## 1-Acetylimidazole

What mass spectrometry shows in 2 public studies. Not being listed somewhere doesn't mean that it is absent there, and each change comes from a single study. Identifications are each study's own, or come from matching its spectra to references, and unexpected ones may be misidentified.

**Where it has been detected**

  blood serum (Homo sapiens); 1 study
  cecal contents (Mus musculus); 1 study
  cecal contents (Mus musculus with Eggerthella lenta); 1 study
  large intestine contents (Mus musculus); 1 study
  large intestine contents (Mus musculus with Eggerthella lenta); 1 study
  small intestine contents (Mus musculus); 1 study
  small intestine contents (Mus musculus with Eggerthella lenta); 1 study